ZMO1462 Thiamine pyrimidine synthase, Zymomonas mobilis

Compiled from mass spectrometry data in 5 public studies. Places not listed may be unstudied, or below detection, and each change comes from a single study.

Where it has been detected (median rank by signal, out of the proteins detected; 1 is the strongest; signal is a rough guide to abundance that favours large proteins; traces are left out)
* cultured cells | #930 of 1500 (5 studies, 800 to 1100)

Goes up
* minimal vs rich medium, anaerobic, growth phase [Zymomonas mobilis ZM4 cells grown in minimal medium with glucose vs Zymomonas mobilis ZM4 cells grown in rich medium with glucose]: 2.4-fold (n=3)
* minimal vs rich medium, anaerobic, stationary phase [Zymomonas mobilis ZM4 cells grown in minimal medium with glucose vs Zymomonas mobilis ZM4 cells grown in rich medium with glucose]: 2.8-fold (n=3)

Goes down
* cellobiose-adapted growth vs glucose growth [cell pellets of Zymomonas mobilis ZM4 expressing Caulobacter crescentus glycosyl hydrolase GH3]: 1.9-fold (n=3)
* 15 mM NH4Cl added for 60 min vs N2-fixing control without ammonium [anaerobic minimal-medium cultures of Zymomonas mobilis ZM4 grown on glucose]: 1.5-fold (n=2)
* 6 h vs first sample during ammonium-limited shift to N2 fixation [anaerobic minimal-medium cultures of Zymomonas mobilis ZM4 grown on glucose]: 3.3-fold (n=3)
* 25% hydrolysate vs minimal medium [Zymomonas mobilis ZM4 cultures grown anaerobically]: 1.6-fold (n=3)
* 0.3 M ethanol vs untreated minimal medium [Zymomonas mobilis ZM4 cultures grown anaerobically]: 2.8-fold (n=3)
* 0.6 M ethanol vs untreated minimal medium [Zymomonas mobilis ZM4 cultures grown anaerobically]: 2.1-fold (n=3)
* 0.8 M ethanol vs untreated minimal medium [Zymomonas mobilis ZM4 cultures grown anaerobically]: 2.3-fold (n=3); this study has 2 more such comparisons